# PLOD1 Procollagen-lysine,2-oxoglutarate 5-dioxygenase 1 in Homo sapiens (entries 1 to 283 of 1135)

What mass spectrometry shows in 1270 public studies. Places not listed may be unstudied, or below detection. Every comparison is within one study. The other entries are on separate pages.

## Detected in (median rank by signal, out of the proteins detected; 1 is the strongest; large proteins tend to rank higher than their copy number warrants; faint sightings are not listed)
bone marrow-derived mesenchymal stromal cells; #25 of 650 (1 study)
SaOS-2 cells; #140 of 5400 (2 studies, 98 to 190)
iPSC-derived endothelial cells; #160 of 6700 (1 study)
TIG-3 cells; #170 of 6700 (1 study)
iPSC-derived cardioids; #140 of 4600 (1 study)
placenta barrier model; #180 of 7000 (1 study)
lentoid bodies; #210 of 8700 (1 study)
hepatic stellate cells; #190 of 6400 (1 study)
myospheres; #120 of 2500 (1 study)
Tig120 fibroblasts; #140 of 3500 (1 study)
proximal tubular epithelial cells; #210 of 6400 (1 study)
HBLAK cells; #130 of 2400 (1 study)
internal thoracic artery endothelial cells; #150 of 3000 (1 study)
Hs 578T cells; #200 of 5600 (2 studies, 190 to 220)
BT-549 cells; #210 of 5900 (4 studies, 150 to 410)
NCH82 cells; #140 of 2600 (1 study)
fibroblasts (Homo sapiens with Human betaherpesvirus 5); #250 of 6900 (1 study)
RD cells (Homo sapiens with Enterovirus A71); #170 of 2600 (1 study)
choroid plexus organoids; #270 of 6300 (1 study)
OV231 cells; #290 of 7200 (1 study)
kidney tubular epithelial cells; #330 of 9200 (1 study)
RH36 cells; #230 of 4300 (1 study)
blood outgrowth endothelial cells; #330 of 8300 (1 study)
SF188 cells; #190 of 2800 (1 study)
astrocytes (Homo sapiens with Human immunodeficiency virus 1 with Severe acute respiratory syndrome coronavirus 2); #280 of 5600 (1 study)
hTERT-BJ-5ta fibroblasts; #180 of 2300 (1 study)
HFFF2 cells; #310 of 6700 (1 study)
BJ fibroblasts; #190 of 2500 (1 study)
NP/inner annulus fibrosus; #120 of 990 (1 study)
astrocytes (Homo sapiens with Severe acute respiratory syndrome coronavirus 2); #290 of 5600 (1 study)
HFF-1 cells (Homo sapiens with Human betaherpesvirus 5); #280 of 5100 (1 study)
valve interstitial cells; #350 of 7600 (1 study)
OMM2.3 cells; #230 of 3300 (1 study)
bone marrow stromal stem cells; #250 of 3700 (1 study)
lens capsule; #110 of 680 (2 studies, 100 to 110)
liver sinusoidal endothelial cells; #350 of 6800 (1 study)
inner annulus fibrosus; #130 of 970 (1 study)
fibroblasts (Homo sapiens with Murine respirovirus); #370 of 7300 (1 study)
iPSC-derived skeletal muscle cells; #150 of 1200 (1 study)
osteoblasts; #380 of 7100 (1 study)
myoblasts; #240 of 2700 (2 studies, 210 to 260)
KYSE-270 cells; #410 of 8300 (1 study)
nucleus pulposus; #130 of 830 (1 study)
DKFZ-BT66 cells; #350 of 5700 (1 study)
HFFF2 cells (Homo sapiens with Human betaherpesvirus 5); #380 of 6800 (1 study)
ARPE-19 cells; #380 of 6600 (2 studies, 190 to 580)
1321N1 cells; #490 of 11000 (1 study)
pleura; #360 of 5500 (1 study)
myoblasts (Homo sapiens with Zika virus); #280 of 3300 (1 study)
fibroblasts; #370 of 5700 (6 studies, 230 to 750)
OECM-1 cells; #410 of 6700 (1 study)
HSMM-C3 cells; #320 of 4100 (1 study)
dermal fibroblasts; #380 of 5300 (10 studies, middle half 330 to 710)
cardiac fibroblasts; #290 of 3200 (2 studies, 160 to 420)
midbrain organoids; #420 of 6300 (1 study)
WI-38 cells; #260 of 2500 (1 study)
aortic smooth muscle cells; #380 of 5300 (1 study)
cholangiocytes; #460 of 7500 (1 study)
granulosa cells; #340 of 4000 (4 studies, 160 to 630)
D283 Med cells; #530 of 9600 (1 study)
lung microvascular endothelial cells; #370 of 4600 (1 study)
SW1710 cells; #280 of 2500 (1 study)
liver endothelial cells; #520 of 8400 (1 study)
outer annulus fibrosus; #220 of 1500 (1 study)
dermal lymphatic endothelial cells; #390 of 4600 (1 study)
N/TERT-1 keratinocytes; #490 of 6900 (1 study)
cardiac endothelial cells; #540 of 8400 (1 study)
tear fluid and conjunctival cells; #200 of 1100 (1 study)
U251 cells; #440 of 5400 (3 studies, 280 to 600)
coronary artery smooth muscle cells; #360 of 3600 (2 studies, 240 to 470)
dental pulp stem cells; #390 of 4400 (1 study)
mesangial cells; #490 of 6800 (1 study)
1BR3-hTERT cells; #530 of 7400 (1 study)
HUVEC; #480 of 6000 (7 studies, 160 to 750)
3D bone model; #360 of 3300 (1 study)
LPS141 cells; #500 of 6600 (1 study)
tear fluid; #320 of 2700 (6 studies, 180 to 1200)
bone marrow mesenchymal stromal cells; #430 of 4800 (2 studies, 380 to 490)
iPSC-derived astrocytes (Homo sapiens with JC polyomavirus); #550 of 7600 (1 study)
MRC-5 cells (Homo sapiens with Simian adenovirus Y25 with Severe acute respiratory syndrome coronavirus 2); #480 of 5900 (1 study)
trophectoderm stem cells; #350 of 3000 (1 study)
HLE-B3 cells; #440 of 4600 (1 study)
iPSC-derived astrocytes; #540 of 6800 (4 studies, 300 to 860)
MRC-5 cells; #390 of 3500 (3 studies, 250 to 1200)
Ewing sarcoma cells; #570 of 7300 (1 study)
UPMM3 cells; #380 of 3200 (1 study)
HFF cells infected with parasites (Toxoplasma gondii with Homo sapiens); #420 of 4000 (1 study)
lung endothelial cells; #620 of 8500 (1 study)
HFFF-TERT fibroblasts; #560 of 6900 (2 studies, 500 to 610)
endometrial stromal cells; #240 of 1300 (1 study)
meibomian gland carcinoma cells; #410 of 3800 (1 study)
cancer-associated fibroblasts; #560 of 6700 (2 studies, 79 to 1000)
SK-MEL-28 cells; #570 of 7000 (2 studies, 480 to 660)
osteosarcoma cells; #580 of 7100 (1 study)
fibroblasts (Homo sapiens with human cytomegalovirus); #560 of 6600 (1 study)
mesenchymal stem cells; #480 of 4800 (4 studies, 250 to 710)
HFFF-TERT fibroblasts (Homo sapiens with Human betaherpesvirus 5); #580 of 7000 (2 studies, 290 to 870)
pericytes; #560 of 6500 (1 study)
coronary artery endothelial cells; #440 of 3900 (4 studies, 160 to 1000)
HFFF-TERT fibroblasts (Homo sapiens with Vaccinia virus); #590 of 6900 (2 studies)
cytotrophoblast progenitor cells; #380 of 2900 (1 study)
brain microvascular endothelial cells; #500 of 4900 (5 studies, 310 to 660)
low-grade serous ovarian cancer cells; #420 of 3400 (1 study)
bone marrow mesenchymal stem cells; #450 of 4000 (3 studies, 230 to 650)
BJ-5ta cells; #590 of 6400 (1 study)
iPSC-derived myoblasts; #560 of 5700 (1 study)
HPNE cells; #520 of 4900 (1 study)
UPMM2 cells; #420 of 3000 (1 study)
LM2 cells; #660 of 7400 (1 study)
kidney endothelial cells; #720 of 8500 (1 study)
SCaBER cells; #580 of 5400 (1 study)
HFF-1 cells (Homo sapiens with Monkeypox virus); #440 of 3000 (1 study)
astrocytes; #500 of 4000 (3 studies, 180 to 780)
DKFZ-BT40 cells; #600 of 5600 (1 study)
HCCLM3 cells; #610 of 5800 (1 study)
RD cells; #710 of 7700 (2 studies, 280 to 1100)
1411H cells; #370 of 2100 (1 study)
carotid atherosclerotic plaque; #550 of 4400 (1 study)
aortic endothelial cells; #640 of 6100 (2 studies, 460 to 820)
prostate cancer cells; #690 of 7100 (3 studies, 500 to 1600)
LM3 cells; #600 of 5300 (1 study)
C-28/I2 cells; #520 of 3800 (1 study)
skin fibroblasts; #510 of 3800 (9 studies, middle half 450 to 680)
seminal plasma; #180 of 460 (2 studies, 88 to 270)
H4 cells; #600 of 5100 (1 study)
endothelial cells; #440 of 2700 (2 studies, 210 to 670)
adipose-derived stem cells; #480 of 3100 (1 study)
glioblastoma stem cells; #470 of 2900 (2 studies, 280 to 660)
HFF-1 cells; #600 of 4700 (4 studies, 330 to 1100)
MEL202 R625G-DEG cells; #780 of 7900 (1 study)
aqueous humor; #270 of 940 (4 studies, 120 to 540)
HepAD38 cells; #580 of 4400 (1 study)
pericytes (Homo sapiens with Human immunodeficiency virus 1 with Severe acute respiratory syndrome coronavirus 2); #710 of 6500 (1 study)
MDA-MB-435 cells; #400 of 2000 (1 study)
amnion; #410 of 2100 (1 study)
OKF6/TERT1 cells; #570 of 4100 (1 study)
BPH1 cells; #350 of 1600 (1 study)
semen; #310 of 1300 (2 studies, 190 to 440)
sonicate fluid; #470 of 2700 (1 study)
SUM159PT cells; #670 of 5600 (6 studies, 490 to 1500)
mammary epithelial and breast cancer cell lines; #580 of 4300 (1 study)
giant cell tumor of bone cells; #750 of 7000 (1 study)
endothelial colony forming cells; #820 of 8300 (1 study)
luminal progenitor cells; #690 of 5800 (1 study)
skeletal muscle myotubes; #530 of 3400 (2 studies, 250 to 800)
iPSC-derived retinal pigment epithelium; #790 of 7600 (1 study)
AC16 cells; #730 of 6500 (2 studies, 660 to 800)
myotubes; #460 of 2500 (3 studies, 210 to 1100)
A2780 cells; #800 of 7300 (3 studies, 700 to 1100)
OV81.2 cells; #790 of 7200 (1 study)
ERα-CALUX cells; #650 of 4700 (1 study)
BT40 cells; #640 of 4600 (1 study)
bone marrow mesenchymal progenitor cells; #560 of 3500 (1 study)
SGBS preadipocytes; #490 of 2600 (1 study)
brain endothelial cells; #880 of 8500 (1 study)
glioblastoma cells; #760 of 6400 (5 studies, 270 to 1700)
SK-N-SH cells; #550 of 3300 (1 study)
QH cells; #570 of 3500 (1 study)
IGROV1 cells; #700 of 5200 (1 study)
pericytes (Homo sapiens with Severe acute respiratory syndrome coronavirus 2); #780 of 6500 (1 study)
PEO1 cells; #770 of 6300 (1 study)
Hs68 cells; #330 of 1200 (1 study)
induced hepatocytes; #750 of 5900 (1 study)
dermal microvascular endothelial cells; #800 of 6700 (2 studies, 400 to 1200)
bladder cancer cell lines; #690 of 4900 (1 study)
A375R cells; #750 of 5600 (1 study)
foreskin fibroblasts; #560 of 3000 (3 studies, 510 to 740)
MD55A3 cells; #900 of 7700 (1 study)
HFFF-TERT fibroblasts (Homo sapiens with human cytomegalovirus); #790 of 5800 (1 study)
CuFi-5 cells; #640 of 3700 (1 study)
BxPC-3 cells; #610 of 3300 (3 studies, 610 to 1300)
glioma stem cells; #890 of 7000 (3 studies, 880 to 1000)
IMR-90 cells; #920 of 7500 (1 study)
tumor pericytes; #800 of 5600 (1 study)
hTERT RPE-1 cells; #900 of 7100 (3 studies, 820 to 1000)
GAMG cells; #900 of 7000 (2 studies, 790 to 1000)
HMC3 cells; #970 of 8100 (2 studies, 890 to 1100)
synovial fibroblasts; #840 of 6000 (1 study)
NCI-H1568 cells; #930 of 7200 (1 study)
adipocytes; #610 of 3000 (1 study)
HFE145 cells; #540 of 2400 (1 study)
MO3.13 cells; #480 of 1800 (4 studies, 350 to 630)
Huh7 cells (Homo sapiens with MERS coronavirus); #920 of 6900 (1 study)
H226 cells; #630 of 3100 (1 study)
amniotic fluid cells; #470 of 1800 (3 studies, 320 to 830)
retinal pigment epithelium; #950 of 7100 (1 study)
KGN cells; #720 of 4100 (3 studies, 440 to 1300)
olfactory neuroepithelial cells; #620 of 2900 (1 study)
SK-N-SH cells (Homo sapiens with West Nile virus); #650 of 3200 (1 study)
iPSC-derived cardiac cells; #950 of 6800 (1 study)
SKOV3-IP1 cells; #920 of 6300 (1 study)
podocytes; #600 of 2700 (2 studies, 470 to 730)
MIA PaCa-2 cells; #880 of 5600 (10 studies, middle half 630 to 1000)
trophoblast stem cells; #840 of 5200 (2 studies, 360 to 1300)
DAOY cells; #900 of 5900 (2 studies, 650 to 1100)
umbilical vein endothelial cells; #750 of 4100 (6 studies, 390 to 850)
cerebral organoids; #860 of 5400 (9 studies, middle half 520 to 1300)
MFM223 and MDA-MB-231 cells; #990 of 6900 (1 study)
urothelial tumoroids; #740 of 3800 (1 study)
Flp-In 293 cells; #1100 of 7700 (1 study)
bone marrow stromal cells; #640 of 2800 (2 studies, 350 to 930)
SU-DIPGXIII cells; #620 of 2600 (1 study)
U-87 MG cells; #870 of 5200 (4 studies, 500 to 1200)
cultured adipocytes; #940 of 6000 (1 study)
decidua; #530 of 1900 (1 study)
tumor-associated macrophages; #840 of 4700 (2 studies, 770 to 900)
Huh7 cells (Homo sapiens with SARS coronavirus); #990 of 6500 (1 study)
KURAMOCHI cells; #880 of 5100 (1 study)
stem cell-derived cardiomyocyte aggregates; #780 of 4000 (1 study)
breast milk; #270 of 460 (1 study)
U2OS cells; #860 of 4800 (20 studies, middle half 440 to 1200)
bronchial epithelial cells (Homo sapiens with Severe acute respiratory syndrome coronavirus 2); #900 of 5400 (1 study)
GP2d cells; #980 of 6200 (1 study)
intestinal organoid monolayers (Homo sapiens with microbial community); #990 of 6300 (1 study)
Ishikawa cells; #920 of 5400 (2 studies, 670 to 1200)
articular chondrocytes; #1100 of 7200 (1 study)
A375 cells; #960 of 5800 (15 studies, middle half 720 to 1300)
intervertebral disc; #470 of 1400 (1 study)
NCI-H23 cells; #990 of 6100 (2 studies, 820 to 1200)
gingival epithelial cells; #430 of 1100 (1 study)
VM-Cub-1 cells; #620 of 2400 (1 study)
A-498 cells; #930 of 5300 (2 studies, 650 to 1200)
SK-N-SH cells (Homo sapiens with Japanese encephalitis virus); #720 of 3200 (1 study)
iPSC-derived podocytes; #750 of 3400 (1 study)
SCC-25 cells; #740 of 3300 (1 study)
SK-MEL-239 cells; #890 of 4700 (1 study)
VL-17A cells; #1000 of 6100 (1 study)
SNU-387 cells; #1000 of 6300 (2 studies, 930 to 1100)
HUVEC-CS cells; #1000 of 5900 (1 study)
testicular peritubular cells; #660 of 2600 (2 studies, 640 to 690)
pancreatic stellate cells; #670 of 2600 (2 studies, 670 to 680)
NCI-H1650 cells; #760 of 3300 (1 study)
melanoma; #1100 of 7300 (3 studies, 1000 to 2900)
cancer cell lines; #1100 of 6900 (2 studies, 930 to 1300)
carotid artery; #630 of 2200 (1 study)
GSC456 glioblastoma stem cells; #1100 of 7000 (1 study)
enteroids; #1100 of 6300 (1 study)
RPTEC/TERT1 cells; #790 of 3300 (2 studies, 770 to 810)
SK-OV-3 cells; #900 of 4400 (4 studies, 370 to 1400)
786-O cells; #600 of 1900 (2 studies, 590 to 600)
WPMY-1 cells; #760 of 3100 (1 study)
bronchial epithelial cells (Homo sapiens with Severe acute respiratory syndrome-related coronavirus); #1000 of 5400 (1 study)
ovarian carcinoma; #920 of 4400 (1 study)
SCC13 cells; #920 of 4400 (1 study)
JJN-3 cells; #1300 of 8400 (1 study)
limbal epithelial stem cells; #900 of 4100 (1 study)
EA.hy926 cells; #1200 of 7900 (2 studies, 690 to 1800)
teratoma; #820 of 3400 (1 study)
iPSC-derived macrophages; #940 of 4500 (4 studies, 710 to 1400)
synovial membrane; #1200 of 7000 (1 study)
SNU-423 cells; #1100 of 6600 (1 study)
renal proximal tubular epithelial cells (Homo sapiens with BK polyomavirus); #1200 of 7500 (1 study)
NCI-H838 cells; #790 of 3100 (1 study)
NCI-H660 cells; #1400 of 9500 (1 study)
Flp-In T-REx 293 cells; #1300 of 8300 (1 study)
urothelial tumor cells; #870 of 3700 (1 study)
PC-3 and PC-3M cells; #730 of 2600 (1 study)
pancreatic tumor; #1000 of 5100 (4 studies, 800 to 2200)
SU.86.86 cells; #1300 of 7900 (1 study)
THP-1 macrophages (Homo sapiens with Vaccinia virus); #1200 of 7200 (1 study)
renal proximal tubular epithelial cells; #1300 of 7500 (1 study)
PC-3 cells; #1100 of 5800 (10 studies, middle half 770 to 1200)
Caki-1 cells; #770 of 2800 (2 studies, 440 to 1100)
TT cells; #1300 of 8100 (1 study)
OVCAR-8 cells; #1200 of 6300 (2 studies, 1000 to 1300)
LP-1 cells; #1300 of 8100 (1 study)
SK-N-SH cells (Homo sapiens with Severe acute respiratory syndrome coronavirus 2); #1000 of 4600 (1 study)
A673 cells; #1100 of 5900 (2 studies, 910 to 1400)
HCA2 fibroblasts; #660 of 2000 (1 study)
UMRC-2 cells; #740 of 2400 (1 study)
451Lu cells; #960 of 4000 (1 study)
T24 cells; #830 of 3000 (3 studies, 570 to 1400)
A549 cells (Homo sapiens with Human adenovirus C serotype 5); #1100 of 5600 (1 study)
Huh7 cells; #1300 of 7000 (12 studies, middle half 1100 to 1400)
NCI-H1975 cells; #1100 of 5500 (2 studies, 1000 to 1200)
PSN1 cells; #1400 of 8900 (1 study)
Huh7 cells (Homo sapiens with Severe acute respiratory syndrome coronavirus 2); #1200 of 5900 (2 studies, 910 to 1400)
pancreatic duct-like organoids; #1100 of 5200 (2 studies, 1000 to 1200)
N/TERT keratinocytes; #1100 of 4700 (1 study)
HepG2 cells; #1200 of 5800 (21 studies, middle half 720 to 1500)
cartilage chondrocytes; #870 of 3100 (1 study)
CHME3 cells; #960 of 3800 (1 study)
OVCAR-3 cells; #1300 of 7300 (3 studies, 990 to 1800)